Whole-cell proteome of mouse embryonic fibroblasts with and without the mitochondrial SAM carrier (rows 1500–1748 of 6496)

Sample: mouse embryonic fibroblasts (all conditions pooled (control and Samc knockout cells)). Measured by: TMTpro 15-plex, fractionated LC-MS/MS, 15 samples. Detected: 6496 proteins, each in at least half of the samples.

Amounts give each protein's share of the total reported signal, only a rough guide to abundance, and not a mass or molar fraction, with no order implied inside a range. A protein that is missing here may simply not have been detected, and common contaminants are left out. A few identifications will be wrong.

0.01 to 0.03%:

| Symbol | Protein name |
| --- | --- |
| Acap2 | Arf-GAP with coiled-coil, ANK repeat and PH domain-containing protein 2 |
| Acat2 | Acetyl-CoA acetyltransferase, cytosolic |
| Acbd3 | Golgi resident protein GCP60 |
| Acot7 | Cytosolic acyl coenzyme A thioester hydrolase |
| Ada | Adenosine deaminase |
| Akt1 | RAC-alpha serine/threonine-protein kinase |
| Aldh16a1 | Aldehyde dehydrogenase family 16 member A1 |
| Aldh4a1 | Delta-1-pyrroline-5-carboxylate dehydrogenase, mitochondrial |
| Anxa11 | Annexin A11 |
| Ap1m1 | AP-1 complex subunit mu-1 |
| Apex1 | DNA repair nuclease/redox regulator APEX1 |
| Arfgap1 | ADP-ribosylation factor GTPase-activating protein 1 |
| Arhgap5 | Rho GTPase-activating protein 5 |
| Arhgef40 | Rho guanine nucleotide exchange factor 40 |
| Ash2l | Set1/Ash2 histone methyltransferase complex subunit ASH2 |
| Atg3 | Ubiquitin-like-conjugating enzyme ATG3 |
| Atp5pb | ATP synthase peripheral stalk subunit b, mitochondrial |
| Bag2 | BAG family molecular chaperone regulator 2 |
| Banf1 | Barrier-to-autointegration factor |
| Bcat1 | Branched-chain-amino-acid aminotransferase, cytosolic |
| Bicd2 | Protein bicaudal D homolog 2 |
| Bop1 | Ribosome biogenesis protein BOP1 |
| Brd4 | Bromodomain-containing protein 4 |
| Bysl | Bystin |
| Capg | Macrophage-capping protein |
| Capns1 | Calpain small subunit 1 |
| Ccdc93 | Coiled-coil domain-containing protein 93 |
| Cdc16 | Cell division cycle protein 16 homolog |
| Cdc40 | Pre-mRNA-processing factor 17 |
| Cdk5rap2 | CDK5 regulatory subunit-associated protein 2 |
| Cdv3 | Protein CDV3 |
| Celf1 | CUGBP Elav-like family member 1 |
| Cgnl1 | Cingulin-like protein 1 |
| Chaf1a | Chromatin assembly factor 1 subunit A |
| Chd8 | Chromodomain-helicase-DNA-binding protein 8 |
| Cit | Citron Rho-interacting kinase |
| Clip2 | CAP-Gly domain-containing linker protein 2 |
| Clpx | ATP-dependent clpX-like chaperone, mitochondrial |
| Colec12 | Collectin-12 |
| Colgalt1 | Procollagen galactosyltransferase 1 |
| Cope | Coatomer subunit epsilon |
| Cox6b1 | Cytochrome c oxidase subunit 6B1 |
| Crk | Adapter molecule crk |
| Csnk2b | Casein kinase II subunit beta |
| Cstb | Cystatin-B |
| Cyp20a1 | Cytochrome P450 20A1 |
| Dazap1 | DAZ-associated protein 1 |
| Ddah2 | Putative hydrolase DDAH2 |
| Ddx10 | Probable ATP-dependent RNA helicase DDX10 |
| Ddx24 | ATP-dependent RNA helicase DDX24 |
| Ddx3y | ATP-dependent RNA helicase DDX3Y |
| Ddx52 | Probable ATP-dependent RNA helicase DDX52 |
| Ddx56 | Probable ATP-dependent RNA helicase DDX56 |
| Dhfr | Dihydrofolate reductase |
| Dhrs4 | Dehydrogenase/reductase SDR family member 4 |
| Dkc1 | H/ACA ribonucleoprotein complex subunit DKC1 |
| Dnajc10 | DnaJ homolog subfamily C member 10 |
| Dock5 | Dedicator of cytokinesis protein 5 |
| Dut | Deoxyuridine 5'-triphosphate nucleotidohydrolase |
| Dynlrb1 | Dynein light chain roadblock-type 1 |
| Eci1 | Enoyl-CoA delta isomerase 1, mitochondrial |
| Eif2b2 | Translation initiation factor eIF2B subunit beta |
| Eif2d | Eukaryotic translation initiation factor 2D |
| Eif4g3 | Eukaryotic translation initiation factor 4 gamma 3 |
| Elmo2 | Engulfment and cell motility protein 2 |
| Elob | Elongin-B |
| Elp2 | Elongator complex protein 2 |
| Elp3 | Elongator complex protein 3 |
| Epm2aip1 | EPM2A-interacting protein 1 |
| Ergic1 | Endoplasmic reticulum-Golgi intermediate compartment protein 1 |
| Erlin1 | Erlin-1 |
| Ewsr1 | RNA-binding protein EWS |
| Faf1 | FAS-associated factor 1 |
| Fam3c | Protein FAM3C |
| Fam91a1 | Protein FAM91A1 |
| Farsa | Phenylalanine--tRNA ligase alpha subunit |
| Fkbp8 | Peptidyl-prolyl cis-trans isomerase FKBP8 |
| Flot1 | Flotillin-1 |
| Fmnl3 | Formin-like protein 3 |
| Gatad2a | Transcriptional repressor p66 alpha |
| Glyr1 | Cytokine-like nuclear factor N-PAC |
| Gm20431 | Predicted gene 20431 |
| Gnas | Guanine nucleotide-binding protein G(s) subunit alpha isoforms XLas |
| Golga4 | Golgin subfamily A member 4 |
| Golga5 | Golgin subfamily A member 5 |
| Golim4 | Golgi integral membrane protein 4 |
| Gphn | Gephyrin |
| Gps1 | COP9 signalosome complex subunit 1 |
| Grb2 | Growth factor receptor-bound protein 2 |
| Grsf1 | G-rich sequence factor 1 |
| Gtf2e2 | General transcription factor IIE subunit 2 |
| Gtf2f2 | General transcription factor IIF subunit 2 |
| Gtf3c1 | General transcription factor 3C polypeptide 1 |
| Gulp1 | PTB domain-containing engulfment adapter protein 1 |
| H1-1 | Histone H1.1 |
| H2aj/H2ac12/Hist1h2an/… | Histone H2A.J |
| H2az2/H2az1 | Histone H2A.V |
| Hbs1l | HBS1-like protein |
| Hdgfl2 | Hepatoma-derived growth factor-related protein 2 |
| Herc4 | Probable E3 ubiquitin-protein ligase HERC4 |
| Hmga1 | High mobility group protein HMG-I/HMG-Y |
| Htatsf1 | 17S U2 SnRNP complex component HTATSF1 |
| Hypk | Huntingtin-interacting protein K |
| Igf1r | Insulin-like growth factor 1 receptor |
| Irf2bp1 | Interferon regulatory factor 2-binding protein 1 |
| Itga3 | Integrin alpha-3 |
| Ivd | Isovaleryl-CoA dehydrogenase, mitochondrial |
| Iws1 | Protein IWS1 homolog |
| Jpt2 | Jupiter microtubule associated homolog 2 |
| Kdm3b | Lysine-specific demethylase 3B |
| Kif20a | Kinesin-like protein KIF20A |
| Kif20b | Kinesin-like protein KIF20B |
| Kif2a | Kinesin-like protein KIF2A |
| Kifc1 | Kinesin-like protein KIFC1 |
| Lig3 | DNA ligase 3 |
| Lims1 | LIM and senescent cell antigen-like-containing domain protein 1 |
| Lss | Lanosterol synthase |
| Maoa | Amine oxidase [flavin-containing] A |
| Map2 | Microtubule-associated protein 2 |
| Map2k2 | Dual specificity mitogen-activated protein kinase kinase 2 |
| Map4k5 | Mitogen-activated protein kinase kinase kinase kinase 5 |
| Mapkapk2 | MAP kinase-activated protein kinase 2 |
| Marcks | Myristoylated alanine-rich C-kinase substrate |
| Mcmbp | Mini-chromosome maintenance complex-binding protein |
| Mecom | Histone-lysine N-methyltransferase MECOM |
| Med1 | Mediator of RNA polymerase II transcription subunit 1 |
| Mfge8 | Lactadherin |
| Mical1 | [F-actin]-monooxygenase MICAL1 |
| Mmut | Methylmalonyl-CoA mutase, mitochondrial |
| Mta1 | Metastasis-associated protein MTA1 |
| Myo1d | Unconventional myosin-Id |
| Naa10 | N-alpha-acetyltransferase 10 |
| Naa50 | N-alpha-acetyltransferase 50 |
| Napa | Alpha-soluble NSF attachment protein |
| Naxe | NAD(P)H-hydrate epimerase |
| Ncoa5 | Nuclear receptor coactivator 5 |
| Ndufa9 | NADH dehydrogenase [ubiquinone] 1 alpha subcomplex subunit 9, mitochondrial |
| Ndufv1 | NADH dehydrogenase [ubiquinone] flavoprotein 1, mitochondrial |
| Nexn | Nexilin |
| Nmd3 | 60S ribosomal export protein NMD3 |
| Nob1 | RNA-binding protein NOB1 |
| Noc2l | Nucleolar complex protein 2 homolog |
| Nol11 | Nucleolar protein 11 |
| Nt5c | 5'(3')-deoxyribonucleotidase, cytosolic type |
| Nucb2 | Nucleobindin-2 |
| Nup54 | Nuclear pore complex protein Nup54 |
| Otud4 | OTU domain-containing protein 4 |
| P10404 | MLV-related proviral Env polyprotein |
| Pabpn1 | Polyadenylate-binding protein 2 |
| Palm | Paralemmin-1 |
| Pbxip1 | Pre-B-cell leukemia transcription factor-interacting protein 1 |
| Pcnt | Pericentrin |
| Pdcd10 | Programmed cell death protein 10 |
| Pdia5 | Protein disulfide-isomerase A5 |
| Pfdn1 | Prefoldin subunit 1 |
| Pfdn6 | Prefoldin subunit 6 |
| Pfkm | ATP-dependent 6-phosphofructokinase, muscle type |
| Piezo1 | Piezo-type mechanosensitive ion channel component 1 |
| Plpbp | Pyridoxal phosphate homeostasis protein |
| Pml | Protein PML |
| Pmm2 | Phosphomannomutase 2 |
| Poglut2 | Protein O-glucosyltransferase 2 |
| Pole | DNA polymerase epsilon catalytic subunit A |
| Ppm1a | Protein phosphatase 1A |
| Ppp1r10 | Serine/threonine-protein phosphatase 1 regulatory subunit 10 |
| Ppp4r3b | Serine/threonine-protein phosphatase 4 regulatory subunit 3B |
| Ppp5c | Serine/threonine-protein phosphatase 5 |
| Prim1 | DNA primase small subunit |
| Prkar2a | cAMP-dependent protein kinase type II-alpha regulatory subunit |
| Prkca | Protein kinase C alpha type |
| Prpf39 | Pre-mRNA-processing factor 39 |
| Prps1 | Ribose-phosphate pyrophosphokinase 1 |
| Prpsap1 | Phosphoribosyl pyrophosphate synthase-associated protein 1 |
| Psmd8 | 26S proteasome non-ATPase regulatory subunit 8 |
| Psmd9 | 26S proteasome non-ATPase regulatory subunit 9 |
| Ptpn1 | Tyrosine-protein phosphatase non-receptor type 1 |
| Pwp2 | Periodic tryptophan protein 2 homolog |
| Rab18 | Ras-related protein Rab-18 |
| Rab5c | Ras-related protein Rab-5C |
| Rab8a | Ras-related protein Rab-8A |
| Rabep2 | Rab GTPase-binding effector protein 2 |
| Rbbp4 | Histone-binding protein RBBP4 |
| Rbm15 | RNA-binding protein 15 |
| Rbm22 | Pre-mRNA-splicing factor RBM22 |
| Rigi | Antiviral innate immune response receptor RIG-I |
| Ripor1 | Rho family-interacting cell polarization regulator 1 |
| RO60 | RNA-binding protein Ro60 |
| Rpl27a | Large ribosomal subunit protein uL15 |
| Rpl31 | Large ribosomal subunit protein eL31 |
| Rplp2 | Large ribosomal subunit protein P2 |
| Rps20 | Small ribosomal subunit protein uS10 |
| Rps24 | Small ribosomal subunit protein eS24 |
| Rrp1b | Ribosomal RNA processing protein 1 homolog B |
| Samm50 | Sorting and assembly machinery component 50 homolog |
| Sarnp | SAP domain-containing ribonucleoprotein |
| Sbds | Ribosome maturation protein SBDS |
| Sbno1 | Protein strawberry notch homolog 1 |
| Sephs1 | Selenide, water dikinase 1 |
| Sh3bgrl | Adapter Sh3bgrl |
| Slc12a4 | Solute carrier family 12 member 4 |
| Slc12a7 | Solute carrier family 12 member 7 |
| Slc25a4 | ADP/ATP translocase 1 |
| Slc4a1ap | Solute carrier family 4 (anion exchanger), member 1, adaptor protein |
| Slmap | Sarcolemmal membrane-associated protein |
| Smc6 | Structural maintenance of chromosomes protein 6 |
| Snu13 | NHP2-like protein 1 |
| Sorbs1 | Sorbin and SH3 domain-containing protein 1 |
| Srsf11 | Serine/arginine-rich-splicing factor 11 |
| Srsf2 | Serine/arginine-rich splicing factor 2 |
| Srsf6 | Serine/arginine-rich splicing factor 6 |
| Stoml2 | Stomatin-like protein 2, mitochondrial |
| Stt3b | Dolichyl-diphosphooligosaccharide--protein glycosyltransferase subunit STT3B |
| Stxbp1 | Syntaxin-binding protein 1 |
| Suclg1 | Succinate--CoA ligase [ADP/GDP-forming] subunit alpha, mitochondrial |
| Syne3 | Nesprin-3 |
| Tbl1x | F-box-like/WD repeat-containing protein TBL1X |
| Tcf20 | Transcription factor 20 |
| Tfam | Transcription factor A, mitochondrial |
| Tfg | TFG protein |
| Thyn1 | Thymocyte nuclear protein 1 |
| Timeless | Protein timeless homolog |
| Timm50 | Mitochondrial import inner membrane translocase subunit TIM50 |
| Tmed10 | Transmembrane emp24 domain-containing protein 10 |
| Tmed2 | Transmembrane emp24 domain-containing protein 2 |
| Tmf1 | TATA element modulatory factor |
| Tns1 | Tensin-1 |
| Tomm40 | Mitochondrial import receptor subunit TOM40 homolog |
| Trappc8 | Trafficking protein particle complex 8 |
| Tsn | Translin |
| Uap1 | UDP-N-acetylhexosamine pyrophosphorylase |
| Ube2c | Ubiquitin-conjugating enzyme E2 C |
| Ube2o | (E3-independent) E2 ubiquitin-conjugating enzyme UBE2O |
| Ubqln2 | Ubiquilin-2 |
| Ubxn1 | UBX domain-containing protein 1 |
| Ufl1 | E3 UFM1-protein ligase 1 |
| Usp10 | Ubiquitin carboxyl-terminal hydrolase 10 |
| Usp39 | Ubiquitin carboxyl-terminal hydrolase 39 |
| Vapb | Vesicle-associated membrane protein-associated protein B |
| Vps13a | Intermembrane lipid transfer protein VPS13A |
| Vps18 | Vacuolar protein sorting-associated protein 18 homolog |
| Vps29 | Vacuolar protein sorting-associated protein 29 |
| Washc4 | WASH complex subunit 4 |
| Wdr12 | Ribosome biogenesis protein WDR12 |
| Wwc2 | Protein WWC2 |
| Xpo4 | Exportin-4 |
| Zc3h7b | Zinc finger CCCH type-containing 7B |
| Zcchc8 | Zinc finger CCHC domain-containing protein 8 |
| Znf622 | Cytoplasmic 60S subunit biogenesis factor ZNF622 |
| Zwilch | Protein zwilch homolog |